**HexCer 16:1;O2/24:0;O**

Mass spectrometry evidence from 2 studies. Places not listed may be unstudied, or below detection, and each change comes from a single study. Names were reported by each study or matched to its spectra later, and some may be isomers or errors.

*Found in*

* whole body (Haemonchus contortus) — 1 study
* lung airways (Mus musculus) — 1 study

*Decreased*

* microdissected lung airways of adult male BALB/c mice | house dust mite sensitization vs saline, filtered air | 4.2× (n=8)